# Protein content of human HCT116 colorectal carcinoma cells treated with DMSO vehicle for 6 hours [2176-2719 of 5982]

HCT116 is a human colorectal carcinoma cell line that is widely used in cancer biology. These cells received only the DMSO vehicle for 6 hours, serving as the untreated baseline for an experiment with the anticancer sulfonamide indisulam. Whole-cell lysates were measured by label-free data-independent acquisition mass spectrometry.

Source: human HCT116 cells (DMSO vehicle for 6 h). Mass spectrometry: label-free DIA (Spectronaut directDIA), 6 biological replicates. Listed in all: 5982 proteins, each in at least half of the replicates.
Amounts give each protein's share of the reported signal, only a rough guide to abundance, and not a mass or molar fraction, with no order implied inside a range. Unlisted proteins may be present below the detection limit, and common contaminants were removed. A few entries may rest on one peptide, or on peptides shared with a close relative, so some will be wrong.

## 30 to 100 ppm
  AATF
  ABCD3
  ABHD11
  ABI1
  ABI2
  ACADSB
  ACBD3
  ACOT11
  ACSF3
  ACTG1
  ADAM9
  ADISSP
  ADNP
  AFG2A
  AIFM2
  AIP
  ALCAM
  ALDH16A1
  AMPD2
  ANAPC7
  AP1M1
  APOO
  ARF6
  ARFGAP1
  ARHGAP12
  ARHGAP18
  ARHGEF7
  ARL1
  ARL2BP
  ARPC1A
  ARPC5
  ASDURF
  ASF1A
  ASL
  ASMTL
  ATAD2
  ATG4B
  ATOX1
  ATP13A1
  ATP6V1F
  ATRIP
  AUP1
  BAIAP2L1
  BAX
  BCAS2
  BCAT2
  BCL2L1
  BICD2
  BID
  BIN1
  BLOC1S2
  BPNT2
  BRAT1
  BRD2
  BRI3BP
  BUD23
  BUD31
  C11orf54
  C12orf57
  C8orf33
  C8orf82
  CALB2
  CAMK2D
  CASP8
  CCDC12
  CCDC43
  CCDC59
  CCNB1
  CCS
  CD47
  CD58
  CD59
  CD63
  CDC27
  CDC34
  CDC40
  CDK9
  CEBPZ
  CELF1
  CEPT1
  CFAP20
  CFDP1
  CHAMP1
  CHD3
  CHMP1B
  CHMP2A
  CHMP2B
  CHMP3
  CHMP4B
  CHMP7
  CHPF
  CIP2A
  CLPB
  CLPTM1
  CLPTM1L
  CMC2
  CMSS1
  CNOT3
  CNOT9
  COA7
  COPS7A
  COX7A2L
  CRNKL1
  CSK
  CSNK1A1
  CSRP2
  CST3
  CSTF1
  CSTF3
  CTNNBL1
  CTU2
  CUL2
  CYB5A
  CYBA
  DARS2
  DBR1
  DCBLD2
  DCUN1D1
  DDAH1
  DDRGK1
  DDX41
  DDX49
  DDX52
  DERL1
  DESI1
  DHODH
  DHPS
  DHRS7
  DHX16
  DHX37
  DLG1
  DNAJB7
  DNAJC17
  DNMBP
  DOCK7
  DUSP23
  DYNLT1
  ECHS1
  ECI2
  EDC3
  EHD2
  EIF1AD
  EIF2B1
  EIF2B3
  EIF2B5
  ELMOD2
  ELP1
  EMC1
  EMC2
  EMC7
  EMC8
  EPS15L1
  ERAL1
  ERGIC1
  ESRP2
  EXOC7
  EXOSC3
  F3
  FAF1
  FAM133B/FAM133A
  FAM136A
  FAM241B
  FAM83H
  FANCI
  FASTKD2
  FAT1
  FAT3
  FBXW11
  FECH
  FIP1L1
  FKBP8
  FKBP9
  FNTA
  FOCAD
  FOXK2
  FTO
  FUCA2
  FXN
  GADD45GIP1
  GAK
  GBA1
  GBF1
  GDAP1
  GID8
  GIT1
  GLB1
  GLRX
  GLS
  GM2A
  GMPPA
  GMPR2
  GOLPH3L
  GPATCH4
  GPD1L
  GPX8
  GRK2
  GTF3C4
  HACD3
  HAGH
  HINT2
  HIP1R
  HLA-H
  HMBS
  HMGN2/HMGN3
  HSDL1
  HSPBP1
  HTATIP2
  HTRA2
  HUWE1
  IDH3B
  IDH3G
  IDI1
  IK
  IKBIP
  IMP4
  IMPDH1
  INPP5F
  ISY1
  IVD
  JUND
  KDM2A
  KIAA2013
  KIF11
  KIF1B
  KIF23
  KIF4A
  KIFBP
  KIRREL1
  KPNA4
  L2HGDH
  LANCL2
  LARP7
  LAS1L
  LCLAT1
  LGMN
  LHPP
  LLGL2
  LRRC40
  LYPLA2
  LZIC
  MACF1
  MAFG
  MAIP1
  MAP2K3
  MARCKSL1
  MBOAT7
  MCFD2
  MCRIP1
  METTL3
  MFAP1
  MIA2
  MINK1
  MIPEP
  MMS19
  MOB1B/MOB1A
  MOV10
  MPHOSPH6
  MRM3
  MRPL14
  MRPL17
  MRPL20
  MRPL27
  MRPL30
  MRPL35
  MRPL39
  MRPL42
  MRPS15
  MRPS17
  MRPS18A
  MRPS24
  MRPS35
  MSI1
  MT-ND4
  MTIF2
  MTMR1
  MTPAP
  MTX1
  MVD
  NAA20
  NAGK
  NCAPD2
  NCBP2
  NCKIPSD
  NCS1
  NCSTN
  NDRG2
  NDUFA12
  NDUFA13
  NDUFA7
  NDUFAF2
  NDUFAF4
  NDUFB1
  NDUFB6
  NECTIN2
  NELFE
  NFIC
  NIPBL
  NMD3
  NME2P1
  NOA1
  NOC4L
  NOL7
  NOP14
  NOP9
  NR2C2AP
  NR2F2
  NRF1
  NSA2
  NSUN4
  NSUN5
  NT5C3A
  NTMT1
  NTPCR
  NUDT4
  NUP133
  NUP188
  NUP214
  NUP43
  NXT2
  OAS3
  OCIAD2
  OGT
  ORC2
  OSBPL8
  OSTF1
  PACSIN3
  PAK1IP1
  PAM16
  PAPOLA
  PAPSS2
  PARP4
  PCLAF
  PCYT1A
  PCYT2
  PDHA1
  PEA15
  PELO
  PET100
  PEX14
  PICALM
  PIP4K2A
  PIR
  PITPNA
  PKP2
  PLAA
  PLD3
  PLRG1
  PM20D2
  PODXL
  POLD1
  POLE
  POLE3
  POLE4
  POLR1A
  POLR2G
  POLR2L
  POP4
  PPFIA1
  PPIE
  PPP1R13L
  PPP1R2
  PPP1R8
  PPP2R5D
  PPP4R3B
  PPP6C
  PPWD1
  PRIM1
  PRKAR2A
  PRKRA
  PROCR
  PRORP
  PRP4K
  PRPSAP1
  PRPSAP2
  PSPH
  PTER
  PTGES
  PTGR1
  PTK2
  PTK7
  PTP4A2
  PUM1
  PUS7
  PXN
  QRICH1
  QSOX2
  RAB11FIP1
  RAB35
  RAB3A
  RAB43
  RAB5A
  RAB8A
  RABGGTA
  RABIF
  RAD21
  RALA
  RANBP3
  RAP2B
  RB1
  RBBP5
  RBIS
  RBM12B
  RBM15
  RBM17
  RBM34
  RBM4
  RDH11
  RDH13
  RFC3
  RIDA
  RIN1
  RIOX2
  RNF40
  RPAP3
  RPP30
  RPS19BP1
  RRAS
  RRP7A
  RTN4IP1
  S100A2
  SAAL1
  SAR1B
  SCAMP4
  SCYL1
  SDF4
  SDSL
  SEC16A
  SEC23A
  SEC24D
  SEH1L
  SELENON
  SEPTIN10
  SETD3
  SETD7
  SH3GLB1
  SH3GLB2
  SH3PXD2B
  SHPK
  SIGMAR1
  SIN3A
  SKOR1
  SLBP
  SLC25A10
  SLC25A11
  SLC25A12
  SLC25A13
  SLC27A2
  SLC27A4
  SLC35A4
  SLK
  SLX9
  SMARCAD1
  SMARCC2
  SMCHD1
  SMG8
  SMPDL3B
  SMTN
  SNAP29
  SNX12
  SNX17
  SORBS3
  SOWAHC
  SP100
  SPAG7
  SPAG9
  SPOUT1
  SRA1
  SRC
  SREK1
  SRP54
  SRPK2
  SRPRA
  STAM2
  STIM1
  STRN4
  STXBP2
  SULT1A3/SULT1A4
  SURF6
  SYAP1
  SYMPK
  TACC3
  TAF4
  TAP1
  TAX1BP3
  TBC1D15
  TERF2IP
  TFCP2
  THG1L
  THOC2
  TIMM10
  TKFC
  TMEM126A
  TMEM165
  TMEM214
  TMX2
  TNFRSF18
  TPD52L1
  TRAPPC12
  TRIP6
  TSC22D2
  TSPAN3
  TTC19
  TTN
  TUBB4A
  TXLNG
  UBAP2
  UBE2G2
  UBE2R2
  UBE3A
  UBFD1
  UBR7
  UBXN7
  UGP2
  UQCC2
  URB1
  USP3
  USP8
  USP9X
  UTP25
  UTP6
  VAMP8
  VEZF1
  VMP1
  VPS28
  VTI1A
  WASL
  WDHD1
  WDR4
  WDR44
  WDR46
  WTAP
  XAB2
  XRCC1
  XRCC4
  YIPF6
  YLPM1
  ZC2HC1A
  ZC3H13
  ZC3H14
  ZMAT2
  ZNF593
  ZNF622
  ZNF638
  ZNG1C/ZNG1E